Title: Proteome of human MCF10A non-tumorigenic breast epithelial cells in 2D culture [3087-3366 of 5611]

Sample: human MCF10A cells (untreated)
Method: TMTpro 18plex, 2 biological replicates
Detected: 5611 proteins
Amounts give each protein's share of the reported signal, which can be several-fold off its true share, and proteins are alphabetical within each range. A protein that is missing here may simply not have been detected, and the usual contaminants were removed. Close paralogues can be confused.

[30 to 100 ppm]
ACP1 (Low molecular weight phosphotyrosine protein phosphatase); ACTBL2 (Beta-actin-like protein 2); AGFG1 (Arf-GAP domain and FG repeat-containing protein 1); AJUBA (LIM domain-containing protein ajuba); AKAP1 (A-kinase anchor protein 1, mitochondrial); ALG5 (Dolichyl-phosphate beta-glucosyltransferase); ANAPC2 (Anaphase-promoting complex subunit 2); AP1S1 (AP-1 complex subunit sigma-1A).
APOBEC3C (DNA dC->dU-editing enzyme APOBEC-3C); ARB2A (Cotranscriptional regulator ARB2A); ARHGEF11 (Rho guanine nucleotide exchange factor 11); ARHGEF18 (Rho guanine nucleotide exchange factor 18); ARID4B (AT-rich interactive domain-containing protein 4B); ARIH1 (E3 ubiquitin-protein ligase ARIH1); ARL1 (ADP-ribosylation factor-like protein 1); ARPC5L (Actin-related protein 2/3 complex subunit 5-like protein).
ASAH1 (Acid ceramidase); ASAP1 (Arf-GAP with SH3 domain, ANK repeat and PH domain-containing protein 1); ASCC1 (Activating signal cointegrator 1 complex subunit 1); ATF7IP (Activating transcription factor 7-interacting protein 1); ATG16L1 (Autophagy-related protein 16-1); ATP1B1 (Sodium/potassium-transporting ATPase subunit beta-1); ATP5F1D (ATP synthase F(1) complex subunit delta, mitochondrial); ATP6AP2 (Renin receptor).
ATP6V1D (V-type proton ATPase subunit D); ATXN2 (Ataxin-2); BAG4 (BAG family molecular chaperone regulator 4); BAG5 (BAG family molecular chaperone regulator 5); BAK1 (Bcl-2 homologous antagonist/killer); BASP1 (Brain acid soluble protein 1); BAZ2A (Bromodomain adjacent to zinc finger domain protein 2A); BLVRB (Flavin reductase (NADPH)).
BRD8 (Bromodomain-containing protein 8); BRK1 (Protein BRICK1); C19orf53 (Leydig cell tumor 10 kDa protein homolog); C9orf78 (Splicing factor C9orf78); CAMK2D (Calcium/calmodulin-dependent protein kinase type II subunit delta); CAP2 (Adenylyl cyclase-associated protein 2); CASKIN2 (Caskin-2); CASP7 (Caspase-7).
CBX5 (Chromobox protein homolog 5); CCDC134 (Coiled-coil domain-containing protein 134); CCDC50 (Coiled-coil domain-containing protein 50); CCDC51 (Mitochondrial potassium channel); CCS (Copper chaperone for superoxide dismutase); CDC25C (M-phase inducer phosphatase 3); CDK16 (Cyclin-dependent kinase 16); CDK9 (Cyclin-dependent kinase 9).
CDKAL1 (Threonylcarbamoyladenosine tRNA methylthiotransferase); CEP170B (Centrosomal protein of 170 kDa protein B); CEP43 (Centrosomal protein 43); CETN2 (Centrin-2); CHD2 (Chromodomain-helicase-DNA-binding protein 2); CHD8 (Chromodomain-helicase-DNA-binding protein 8); CHMP2A (Charged multivesicular body protein 2a); CHMP3 (Charged multivesicular body protein 3).
COASY (Bifunctional coenzyme A synthase); COMMD4 (COMM domain-containing protein 4); COPS7B (COP9 signalosome complex subunit 7b); COQ3 (Ubiquinone biosynthesis O-methyltransferase, mitochondrial); COX7C (Cytochrome c oxidase subunit 7C, mitochondrial); CPPED1 (Serine/threonine-protein phosphatase CPPED1); CROT (Peroxisomal carnitine O-octanoyltransferase); CTTNBP2NL (CTTNBP2 N-terminal-like protein).
CWC27 (Spliceosome-associated protein CWC27 homolog); CYB5R4 (Cytochrome b5 reductase 4); CYP20A1 (Cytochrome P450 20A1); DAZAP1 (DAZ-associated protein 1); DCUN1D5 (DCN1-like protein 5); DDAH1 (N(G),N(G)-dimethylarginine dimethylaminohydrolase 1); DDR1 (Epithelial discoidin domain-containing receptor 1); DHCR24 (Delta(24)-sterol reductase).
DPH2 (2-(3-amino-3-carboxypropyl)histidine synthase subunit 2); ECD (Protein ecdysoneless homolog); EDC3 (Enhancer of mRNA-decapping protein 3); EI24 (Etoposide-induced protein 2.4 homolog); ELMOD2 (ELMO domain-containing protein 2); ENGASE (Cytosolic endo-beta-N-acetylglucosaminidase); ENTPD6 (Ectonucleoside triphosphate diphosphohydrolase 6); ERCC5 (DNA excision repair protein ERCC-5).
ERGIC3 (Endoplasmic reticulum-Golgi intermediate compartment protein 3); ERI1 (3'-5' exoribonuclease 1); ERLIN1 (Erlin-1); FAM120B (Constitutive coactivator of peroxisome proliferator-activated receptor gamma); FAM20B (Glycosaminoglycan xylosylkinase); FBXO7 (F-box only protein 7); FKBP10 (Peptidyl-prolyl cis-trans isomerase FKBP10); FNBP1L (Formin-binding protein 1-like).
FNDC3B (Fibronectin type III domain-containing protein 3B); FSAF1 (40S small subunit processome assembly factor 1); FTSJ1 (tRNA (cytidine(32)/guanosine(34)-2'-O)-methyltransferase); FYCO1 (FYVE and coiled-coil domain-containing protein 1); GGPS1 (Geranylgeranyl pyrophosphate synthase); GIGYF2 (GRB10-interacting GYF protein 2); GNPAT (Dihydroxyacetone phosphate acyltransferase); GNPDA2 (Glucosamine-6-phosphate deaminase 2).
GPR89B (Golgi pH regulator B); GPX8 (Probable glutathione peroxidase 8); GTF2H3 (General transcription factor IIH subunit 3); HAUS4 (HAUS augmin-like complex subunit 4); HEATR5A (HEAT repeat-containing protein 5A); HECTD3 (E3 ubiquitin-protein ligase HECTD3); HECTD4 (Probable E3 ubiquitin-protein ligase HECTD4); HELZ2 (3'-5' exoribonuclease HELZ2).
HMGN2 (Non-histone chromosomal protein HMG-17); HNRNPLL (Heterogeneous nuclear ribonucleoprotein L-like); HOMER3 (Homer protein homolog 3); HPS3 (BLOC-2 complex member HPS3); HTATIP2 (Protein HTATIP2); IFT27 (Intraflagellar transport protein 27 homolog); IKBIP (Inhibitor of nuclear factor kappa-B kinase-interacting protein); INCENP (Inner centromere protein).
ITPR2 (Inositol 1,4,5-trisphosphate-gated calcium channel ITPR2); KCTD3 (BTB/POZ domain-containing protein KCTD3); KIF1C (Kinesin-like protein KIF1C); KIF2C (Kinesin-like protein KIF2C); LIG4 (DNA ligase 4); LIMK2 (LIM domain kinase 2); LLGL1 (Lethal(2) giant larvae protein homolog 1); LMAN1 (Protein ERGIC-53).
LMF2 (Lipase maturation factor 2); LMO7 (LIM domain only protein 7); LRRC41 (Leucine-rich repeat-containing protein 41); LSM8 (U6 snRNA-associated Sm-like protein LSm8); LUZP1 (Leucine zipper protein 1); LZIC (Protein LZIC); MAPK8 (Mitogen-activated protein kinase 8); MBLAC2 (Acyl-coenzyme A thioesterase MBLAC2).
MCAM (Cell surface glycoprotein MUC18); MEAK7 (MTOR-associated protein MEAK7); MEMO1 (Protein MEMO1); METTL14 (N(6)-adenosine-methyltransferase non-catalytic subunit METTL14); MEX3D (RNA-binding protein MEX3D); MPHOSPH6 (M-phase phosphoprotein 6); MRM1 (rRNA methyltransferase 1, mitochondrial); MROH1 (Maestro heat-like repeat-containing protein family member 1).
MRPL30 (Large ribosomal subunit protein uL30m); MRPL50 (Large ribosomal subunit protein mL50); MRTFB (Myocardin-related transcription factor B); MTCL2 (Microtubule cross-linking factor 2); MTERF3 (Transcription termination factor 3, mitochondrial); MTIF3 (Translation initiation factor IF-3, mitochondrial); MTMR14 (Phosphatidylinositol-3,5-bisphosphate 3-phosphatase MTMR14); MTRR (Methionine synthase reductase).
MTX1 (Metaxin-1); MVB12A (Multivesicular body subunit 12A); NAGK (N-acetyl-D-glucosamine kinase); NAGLU (Alpha-N-acetylglucosaminidase); NCBP3 (Nuclear cap-binding protein subunit 3); NDRG1 (Protein NDRG1); NDUFA10 (NADH dehydrogenase [ubiquinone] 1 alpha subcomplex subunit 10, mitochondrial); NDUFA7 (NADH dehydrogenase [ubiquinone] 1 alpha subcomplex subunit 7).
NDUFAF1 (Complex I intermediate-associated protein 30, mitochondrial); NDUFB11 (NADH dehydrogenase [ubiquinone] 1 beta subcomplex subunit 11, mitochondrial); NDUFS5 (NADH dehydrogenase [ubiquinone] iron-sulfur protein 5); NECAP2 (Adaptin ear-binding coat-associated protein 2); NECTIN1 (Nectin-1); NELFE (Negative elongation factor E); NFRKB (Nuclear factor related to kappa-B-binding protein); NFS1 (Cysteine desulfurase).
NFU1 (NFU1 iron-sulfur cluster scaffold homolog, mitochondrial); NISCH (Nischarin); NME7 (Nucleoside diphosphate kinase homolog 7); NOP53 (Ribosome biogenesis protein NOP53); NSD1 (Histone-lysine N-methyltransferase, H3 lysine-36 specific); NT5DC2 (5'-nucleotidase domain-containing protein 2); NUCB2 (Nucleobindin-2); NUDT19 (Acyl-coenzyme A diphosphatase NUDT19).
OTUD6B (Deubiquitinase OTUD6B); P3H1 (Prolyl 3-hydroxylase 1); PACSIN2 (Protein kinase C and casein kinase substrate in neurons protein 2); PALS2 (Protein PALS2); PATJ (InaD-like protein); PEF1 (Peflin); PEX16 (Peroxisomal membrane protein PEX16); PEX6 (Peroxisomal ATPase PEX6).
PIEZO1 (Piezo-type mechanosensitive ion channel component 1); PKP4 (Plakophilin-4); PMM2 (Phosphomannomutase 2); POLB (DNA polymerase beta); POLR3B (DNA-directed RNA polymerase III subunit RPC2); POU2F1 (POU domain, class 2, transcription factor 1); PPM1A (Protein phosphatase 1A); PPP2R5A (Serine/threonine-protein phosphatase 2A 56 kDa regulatory subunit alpha isoform).
PPP3CA (Protein phosphatase 3 catalytic subunit alpha); PPP6C (Serine/threonine-protein phosphatase 6 catalytic subunit); PPP6R1 (Serine/threonine-protein phosphatase 6 regulatory subunit 1); PRIM2 (DNA primase large subunit); PRRC1 (Protein PRRC1); PRRC2B (Protein PRRC2B); PSPH (Phosphoserine phosphatase); PTDSS1 (Phosphatidylserine synthase 1).
PTK2B (Protein-tyrosine kinase 2-beta); PUS3 (tRNA pseudouridine(38/39) synthase); QTRT2 (Queuine tRNA-ribosyltransferase accessory subunit 2); RAPH1 (Ras-associated and pleckstrin homology domains-containing protein 1); RBM12B (RNA-binding protein 12B); RBM22 (Pre-mRNA-splicing factor RBM22); RBPJ (Recombining binding protein suppressor of hairless); RDH13 (Retinol dehydrogenase 13).
REPS1 (RalBP1-associated Eps domain-containing protein 1); RGS10 (Regulator of G-protein signaling 10); RIN1 (Ras and Rab interactor 1); RIOK2 (Serine/threonine-protein kinase RIO2); RPS21 (Small ribosomal subunit protein eS21); RPS26 (Small ribosomal subunit protein eS26); RPS29 (Small ribosomal subunit protein uS14); RPS6KB1 (Ribosomal protein S6 kinase beta-1).
S100A8 (Protein S100-A8); S100P (Protein S100-P); SCCPDH (Saccharopine dehydrogenase-like oxidoreductase); SERPINB8 (Serpin B8); SH2D4A (SH2 domain-containing protein 4A); SIPA1L1 (Signal-induced proliferation-associated 1-like protein 1); SIPA1L3 (Signal-induced proliferation-associated 1-like protein 3); SIRT2 (NAD-dependent protein deacetylase sirtuin-2).
SLC12A9 (Solute carrier family 12 member 9); SLC16A1 (Monocarboxylate transporter 1); SLC26A2 (Sulfate transporter); SLC44A2 (Choline transporter-like protein 2); SNX14 (Sorting nexin-14); SNX4 (Sorting nexin-4); SNX8 (Sorting nexin-8); SP100 (Nuclear autoantigen Sp-100).
SRGAP1 (SLIT-ROBO Rho GTPase-activating protein 1); SRSF5 (Serine/arginine-rich splicing factor 5); STAMBP (STAM-binding protein); STARD13 (StAR-related lipid transfer protein 13); STX12 (Syntaxin-12); SWAP70 (Switch-associated protein 70); SYNJ2BP (Synaptojanin-2-binding protein); SYPL1 (Synaptophysin-like protein 1).
TACO1 (Translational activator of cytochrome c oxidase 1); TBC1D10B (TBC1 domain family member 10B); TNRC6B (Trinucleotide repeat-containing gene 6B protein); TOMM20 (Mitochondrial import receptor subunit TOM20 homolog); TPCN1 (Two pore channel protein 1); TPM3 (Tropomyosin alpha-3 chain); TRAM1 (Translocating chain-associated membrane protein 1); TRAPPC4 (Trafficking protein particle complex subunit 4).
TRIM21 (E3 ubiquitin-protein ligase TRIM21); TRIM32 (E3 ubiquitin-protein ligase TRIM32); TRIM33 (E3 ubiquitin-protein ligase TRIM33); TRIM56 (E3 ubiquitin-protein ligase TRIM56); TRIP4 (Activating signal cointegrator 1); TRMU (Mitochondrial tRNA-specific 2-thiouridylase 1); TTC39C (Tetratricopeptide repeat protein 39C); TTC4 (Tetratricopeptide repeat protein 4).
TTC5 (Tetratricopeptide repeat protein 5); TWF1 (Twinfilin-1); TXNDC9 (Thioredoxin domain-containing protein 9); UBAC2 (Ubiquitin-associated domain-containing protein 2); UBE2S (Ubiquitin-conjugating enzyme E2 S); UCK2 (Uridine-cytidine kinase 2); UNC13D (Protein unc-13 homolog D); UNC93B1 (Protein unc-93 homolog B1).
UQCC1 (Ubiquinol-cytochrome c reductase complex assembly factor 1); URGCP (Up-regulator of cell proliferation); UTP23 (rRNA-processing protein UTP23 homolog); VANGL1 (Vang-like protein 1); VPS18 (Vacuolar protein sorting-associated protein 18 homolog); VPS39 (Vam6/Vps39-like protein); WAC (WW domain-containing adapter protein with coiled-coil); WARS2 (Tryptophan--tRNA ligase, mitochondrial).
WASF2 (Actin-binding protein WASF2); WDFY3 (WD repeat and FYVE domain-containing protein 3); WDR26 (WD repeat-containing protein 26); WDR73 (Integrator complex assembly factor WDR73); WIPF2 (WAS/WASL-interacting protein family member 2); WIPI2 (WD repeat domain phosphoinositide-interacting protein 2); WIZ (Protein Wiz); XRCC1 (DNA repair protein XRCC1).
YTHDC1 (YTH domain-containing protein 1); YTHDF2 (YTH domain-containing family protein 2); YY1 (Transcriptional repressor protein YY1); ZC3H18 (Zinc finger CCCH domain-containing protein 18); ZFX (Zinc finger X-chromosomal protein); ZMYM3 (Zinc finger MYM-type protein 3); ZNF512B (Zinc finger protein 512B); ZNG1C (Zinc-regulated GTPase metalloprotein activator 1C).